## Golgi SNAP receptor complex member 1 (GOSR1) in Homo sapiens [O95249] (entries 1 to 213 of 639)

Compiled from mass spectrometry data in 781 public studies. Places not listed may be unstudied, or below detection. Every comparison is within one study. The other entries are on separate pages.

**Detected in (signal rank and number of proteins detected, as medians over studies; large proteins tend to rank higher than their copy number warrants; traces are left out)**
- HPAC cells — rank 810 of 6100 (1 study)
- HMy2.C1R cells — rank 1300 of 7700 (1 study)
- JJN-3 cells — rank 1400 of 8400 (1 study)
- H441 cells — rank 1300 of 7600 (3 studies, 1100 to 2400)
- bile duct — rank 1000 of 4600 (1 study)
- HCC1937 cells — rank 1100 of 4100 (1 study)
- D283 Med cells — rank 1700 of 9600 (1 study)
- SK-BR-3 cells — rank 1200 of 4500 (2 studies, 880 to 1500)
- Merkel cell carcinoma xenograft tumor (Homo sapiens with Mus musculus) — rank 1900 of 11000 (1 study)
- NUGC-4 cells — rank 910 of 2300 (1 study)
- SEM cells — rank 1800 of 8100 (1 study)
- induced hepatocytes — rank 1500 of 5900 (1 study)
- Ramos cells — rank 1600 of 6600 (3 studies, 1300 to 2300)
- bone marrow plasma cells — rank 1400 of 4900 (2 studies, 960 to 1900)
- honeycomb cyst airway — rank 1200 of 3500 (1 study)
- NCI-H929 cells — rank 2000 of 8500 (1 study)
- IMR-90 cells — rank 1900 of 7500 (1 study)
- A549 cells (Homo sapiens with Influenza A virus) — rank 1900 of 7100 (4 studies, 1500 to 2200)
- Huh7 cells (Homo sapiens with Severe acute respiratory syndrome coronavirus 2) — rank 2000 of 7600 (1 study)
- jejunal enterocytes — rank 1800 of 6200 (1 study)
- colorectal cancer organoids — rank 1800 of 6200 (3 studies, 1000 to 3000)
- MKN45 cells — rank 1100 of 2400 (1 study)
- glioma stem cells — rank 1900 of 7000 (3 studies, 1200 to 3900)
- BT-20 cells — rank 1800 of 6000 (2 studies, 1400 to 2200)
- pancreas — rank 1700 of 5500 (2 studies, 1700 to 1800)
- articular chondrocytes — rank 2000 of 7200 (1 study)
- VCaP cells — rank 1900 of 6300 (2 studies, 1700 to 2100)
- cultured adipocytes — rank 1900 of 6000 (1 study)
- LNCaP cells — rank 1900 of 6300 (5 studies, 750 to 3500)
- OE33 cells — rank 1600 of 4600 (2 studies, 950 to 2300)
- KM12C cells — rank 2000 of 6800 (1 study)
- BT-474 cells — rank 2200 of 8000 (2 studies, 1900 to 2500)
- KM12SM cells — rank 2000 of 6700 (1 study)
- breast cell lines — rank 1200 of 2300 (1 study)
- TT cells — rank 2200 of 8100 (1 study)
- U-87 MG cells — rank 2200 of 7400 (3 studies, 1300 to 2700)
- B-ALL cells — rank 1100 of 1800 (1 study)
- jejunal mucosa — rank 2000 of 6400 (1 study)
- stem cell-derived islets — rank 1800 of 4700 (1 study)
- prostate cancer cells — rank 2200 of 7100 (3 studies, 950 to 3000)
- jejunal enteroids — rank 2100 of 6700 (1 study)
- SQ20B cells — rank 1500 of 3200 (1 study)
- T-ALL cells — rank 1800 of 4800 (2 studies, 1400 to 2300)
- KM12 cells — rank 2000 of 5500 (2 studies, 1200 to 2700)
- N/TERT-1 keratinocytes — rank 2200 of 6900 (1 study)
- hESC-derived organoids — rank 2200 of 7200 (1 study)
- pancreatic ductal adenocarcinoma xenograft (Homo sapiens with Mus musculus) — rank 1400 of 2800 (1 study)
- 293T cells (Homo sapiens with Severe acute respiratory syndrome coronavirus 2) — rank 2300 of 7600 (1 study)
- KMS-34 cells — rank 1800 of 4700 (1 study)
- MRC-5 cells — rank 1600 of 3500 (1 study)
- SU.86.86 cells — rank 2400 of 7900 (1 study)
- prostate cancer organoids — rank 2300 of 7100 (1 study)
- blastocyst — rank 2000 of 5800 (1 study)
- limbal epithelial stem cells — rank 1700 of 4100 (1 study)
- LS174T cells — rank 2100 of 6000 (1 study)
- gastric cancer cell lines — rank 2300 of 7500 (1 study)
- proximal tubular epithelial cells — rank 2200 of 6400 (1 study)
- bladder cancer cell lines — rank 1900 of 4900 (1 study)
- astrocytes (Homo sapiens with Human immunodeficiency virus 1 with Severe acute respiratory syndrome coronavirus 2) — rank 2100 of 5600 (1 study)
- OE19 cells — rank 1600 of 3200 (1 study)
- HT-29 cells — rank 2400 of 7500 (5 studies, 1800 to 3600)
- DAOY cells — rank 2100 of 5900 (2 studies, 1500 to 2700)
- Calu-3 cells — rank 2400 of 7400 (2 studies, 2300 to 2400)
- pancreatic islets — rank 2000 of 5200 (2 studies, 1700 to 2400)
- SNU-C5 cells (Homo sapiens with Escherichia coli) — rank 2700 of 9100 (1 study)
- QH cells — rank 1700 of 3500 (1 study)
- iPSC-derived endothelial cells — rank 2300 of 6700 (1 study)
- MFM223 and MDA-MB-231 cells — rank 2300 of 6900 (1 study)
- JHOC-5 cells — rank 2300 of 6900 (2 studies, 2200 to 2500)
- A549 cells (Homo sapiens with Human adenovirus C serotype 5) — rank 2100 of 5600 (1 study)
- skin-derived mast cells — rank 1800 of 4100 (1 study)
- SNU-C5 cells — rank 2500 of 8000 (1 study)
- NCI-H1975 cells — rank 2500 of 7900 (1 study)
- SW1990 cells — rank 2400 of 7000 (1 study)
- blood outgrowth endothelial cells — rank 2600 of 8300 (1 study)
- RERF-LC-KJ cells — rank 1600 of 3300 (1 study)
- breast tumor — rank 2200 of 5700 (2 studies, 1500 to 2900)
- Panc-1 cells — rank 2300 of 6600 (5 studies, 2000 to 5300)
- skin fibroblasts — rank 2100 of 5100 (4 studies, 1600 to 2700)
- aortic endothelial cells — rank 2700 of 8600 (1 study)
- astrocytes (Homo sapiens with Severe acute respiratory syndrome coronavirus 2) — rank 2200 of 5600 (1 study)
- liver endothelial cells — rank 2700 of 8400 (1 study)
- brain endothelial cells — rank 2700 of 8500 (1 study)
- placental villi (Homo sapiens with Zika virus) — rank 1700 of 3200 (1 study)
- lung endothelial cells — rank 2700 of 8500 (1 study)
- A431 cells — rank 2600 of 7900 (3 studies, 2100 to 3300)
- kidney endothelial cells — rank 2700 of 8500 (1 study)
- prostate tumor orthograft (Homo sapiens with Mus musculus) — rank 1600 of 3000 (1 study)
- CD4+ T cells — rank 2600 of 7700 (2 studies, 1200 to 4000)
- A549-ACE2 cells (Homo sapiens with Severe acute respiratory syndrome coronavirus 2) — rank 2300 of 6000 (2 studies, 1900 to 2700)
- Flp-In 293 cells — rank 2600 of 7700 (1 study)
- T2 cells — rank 2000 of 4700 (1 study)
- pericytes (Homo sapiens with Human immunodeficiency virus 1 with Severe acute respiratory syndrome coronavirus 2) — rank 2400 of 6500 (1 study)
- A-498 cells — rank 2200 of 5300 (2 studies, 2000 to 2300)
- HEK293A cells — rank 2000 of 4400 (1 study)
- RH36 cells — rank 1900 of 4300 (1 study)
- astrocytes — rank 2200 of 5600 (1 study)
- Caco-2 cells (Homo sapiens with Severe acute respiratory syndrome coronavirus 2) — rank 2400 of 6300 (2 studies, 2200 to 2600)
- stem cell-derived cerebral organoids — rank 2200 of 5600 (1 study)
- A549-ACE2 cells — rank 2300 of 6000 (2 studies, 1900 to 2700)
- placental villi — rank 1700 of 3200 (1 study)
- SK-MEL-28 cells — rank 3100 of 11000 (1 study)
- 1321N1 cells — rank 3100 of 11000 (1 study)
- 293T cells — rank 2200 of 5400 (2 studies, 2200 to 2300)
- keratinocytes — rank 2000 of 4200 (3 studies, 1600 to 2200)
- BT-549 cells — rank 2600 of 7200 (2 studies, 1700 to 3400)
- MDA-MB-415 cells — rank 1900 of 4000 (1 study)
- NBL-S cells — rank 1900 of 3900 (1 study)
- SU-DIPGXIII cells — rank 1600 of 2600 (1 study)
- SK-MEL-147 cells — rank 2700 of 8000 (1 study)
- intestinal organoid monolayers (Homo sapiens with microbial community) — rank 2400 of 6300 (1 study)
- pericytes (Homo sapiens with Severe acute respiratory syndrome coronavirus 2) — rank 2500 of 6500 (1 study)
- tonsil — rank 2200 of 5000 (1 study)
- LS180 cells — rank 3200 of 11000 (1 study)
- skin organoid epidermis — rank 2600 of 7100 (1 study)
- exocrine pancreas — rank 2300 of 5800 (2 studies, 2100 to 2600)
- foreskin fibroblasts — rank 2600 of 7200 (1 study)
- glioblastoma stem cells — rank 1500 of 2500 (1 study)
- Calu-3 cells (Homo sapiens with Severe acute respiratory syndrome coronavirus 2) — rank 2700 of 7400 (3 studies, 2400 to 4300)
- NLF cells — rank 1800 of 3600 (1 study)
- monocyte-derived macrophages — rank 2200 of 5000 (8 studies, middle half 1700 to 2300)
- 22Rv1 cells — rank 2200 of 5200 (7 studies, 950 to 3500)
- SW620 cells — rank 2600 of 6800 (3 studies, 2500 to 2900)
- RMG-1 cells — rank 1600 of 2500 (1 study)
- HSMM-C3 cells — rank 2000 of 4100 (1 study)
- Huh7 cells — rank 2700 of 7300 (10 studies, middle half 1900 to 3400)
- induced pluripotent stem cells — rank 2800 of 7800 (10 studies, middle half 2400 to 3200)
- myotubes — rank 1900 of 3700 (2 studies, 1700 to 2100)
- SK-OV-3 cells — rank 2200 of 4900 (2 studies, 1800 to 2600)
- HepG2 cells — rank 2500 of 6400 (18 studies, middle half 2100 to 3200)
- microglia — rank 2700 of 7200 (1 study)
- Huh7 cells (Homo sapiens with MERS coronavirus) — rank 2600 of 6900 (1 study)
- cardiac endothelial cells — rank 2900 of 8400 (1 study)
- HMC3 cells — rank 2800 of 8100 (2 studies, 2400 to 3300)
- embryoid bodies — rank 2700 of 7200 (1 study)
- H4 cells — rank 2300 of 5100 (1 study)
- liver spheroids — rank 2500 of 5900 (1 study)
- HPAF-II cells — rank 1900 of 3400 (2 studies, 1200 to 2600)
- kidney tubular epithelial cells — rank 3100 of 9200 (1 study)
- HEL cells — rank 2400 of 5500 (1 study)
- THP-1 cells — rank 2400 of 5600 (12 studies, middle half 1800 to 3000)
- MD55A3 cells — rank 2800 of 7700 (1 study)
- THP-1 macrophages (Homo sapiens with Vaccinia virus) — rank 2700 of 7200 (1 study)
- HFE145 cells — rank 1600 of 2400 (1 study)
- CD8+ CAR-T cells — rank 2600 of 6400 (1 study)
- 2102Ep cells — rank 1800 of 3200 (1 study)
- DU145 cells — rank 2600 of 6200 (2 studies, 2300 to 2900)
- LP-1 cells — rank 2900 of 8100 (1 study)
- SCC-25 cells — rank 1900 of 3300 (1 study)
- N/TERT keratinocytes — rank 2300 of 4700 (1 study)
- DLD-1 cells — rank 2700 of 6600 (5 studies, 2000 to 4400)
- lung adenocarcinoma cells — rank 2800 of 7100 (2 studies, 2500 to 3000)
- pancreatic tumor epithelium — rank 1900 of 3200 (1 study)
- T47D cells — rank 2000 of 3800 (5 studies, 900 to 2400)
- PSN1 cells — rank 3100 of 8900 (1 study)
- MM.1S cells — rank 2500 of 5900 (7 studies, 2100 to 3600)
- NCI-H292 cells — rank 2600 of 6000 (1 study)
- A549 cells — rank 2700 of 6500 (23 studies, middle half 2200 to 3200)
- kidney cortex — rank 2600 of 6200 (1 study)
- craniopharyngioma — rank 2000 of 3600 (1 study)
- PNT1A cells — rank 2400 of 5300 (1 study)
- trophectoderm stem cells — rank 1800 of 3000 (1 study)
- LS1034 cells — rank 3000 of 7900 (1 study)
- trophectoderm-like cells — rank 3100 of 8600 (1 study)
- CD4+ CAR-T cells — rank 2400 of 5100 (1 study)
- bone marrow mesenchymal stem cells — rank 2800 of 7100 (1 study)
- pleura — rank 2500 of 5500 (1 study)
- SKOV3-IP1 cells — rank 2700 of 6300 (1 study)
- THP-1 cells (Homo sapiens with Mycobacterium marinum) — rank 1900 of 3100 (1 study)
- fibroblasts (Homo sapiens with Human betaherpesvirus 5) — rank 2800 of 6900 (1 study)
- neutrophils — rank 2100 of 3800 (2 studies, 1000 to 3200)
- Huh7 cells (Homo sapiens with SARS coronavirus) — rank 2700 of 6500 (1 study)
- valve interstitial cells — rank 3000 of 7600 (1 study)
- THP-1 macrophages — rank 2500 of 5200 (6 studies, 1700 to 2500)
- A1847 cells — rank 2300 of 4400 (1 study)
- MCF7 and T47D cells — rank 3000 of 7400 (1 study)
- A549 cells (Homo sapiens with Influenza B virus) — rank 2500 of 5300 (1 study)
- Jurkat cells — rank 2800 of 6500 (14 studies, middle half 2100 to 3100)
- oral squamous cell carcinoma — rank 2300 of 4600 (1 study)
- Ewing sarcoma cells — rank 2900 of 7300 (1 study)
- HCCLM3 cells — rank 2600 of 5800 (1 study)
- LNCaP AI cells — rank 2800 of 6700 (1 study)
- hepatocytes — rank 2300 of 4300 (6 studies, 1800 to 2800)
- RC-K8 cells — rank 3100 of 7800 (1 study)
- iPSC-derived astrocytes — rank 2900 of 6800 (3 studies, 2300 to 4900)
- HT-1080 cells — rank 2800 of 6600 (4 studies, 2100 to 3700)
- dermal fibroblasts — rank 2700 of 6100 (4 studies, 2300 to 3200)
- KBM-7 cells — rank 3000 of 7500 (1 study)
- Expi293F cells — rank 2000 of 3400 (1 study)
- testis — rank 2600 of 5700 (1 study)
- iPSC-derived cardiomyocytes — rank 2800 of 6500 (3 studies, 2500 to 3500)
- HUVEC — rank 2800 of 6500 (5 studies, 2500 to 3900)
- intestinal epithelial cell monolayers — rank 2600 of 5500 (1 study)
- hTERT RPE-1 cells — rank 3000 of 7100 (3 studies, 2000 to 4400)
- retinal pigment epithelium — rank 3000 of 7100 (1 study)
- platelets — rank 2200 of 3800 (2 studies, 2000 to 2300)
- HCT116 cells — rank 2800 of 6300 (21 studies, middle half 2400 to 3200)
- diffuse intrinsic pontine glioma cells — rank 1800 of 2600 (1 study)
- Caco-2 cells — rank 2600 of 5200 (3 studies, 1200 to 2700)
- enteroids — rank 2800 of 6300 (1 study)
- ABC-1 cells — rank 2000 of 3300 (1 study)
- MUTZ-3 cells — rank 2300 of 4200 (1 study)
- pancreatic neuroendocrine neoplasm — rank 3000 of 7000 (1 study)
- pericytes — rank 2900 of 6500 (1 study)
- fibroblasts — rank 2700 of 5700 (6 studies, 1500 to 3800)
- U2OS cells — rank 2900 of 6700 (10 studies, middle half 2300 to 3900)
- colorectal tumor — rank 3000 of 7000 (2 studies, 2700 to 3300)
- Capan-2 cells — rank 2500 of 4900 (1 study)
- MV4-11 cells — rank 2900 of 6700 (5 studies, 2000 to 3600)
- iPSC-derived macrophages — rank 3000 of 7200 (2 studies, 2600 to 3500)
- BLM cells — rank 3200 of 7700 (1 study)
- QBI-293 cells — rank 3000 of 7000 (1 study)
- HEK293 Flp-In cells — rank 3300 of 8400 (1 study)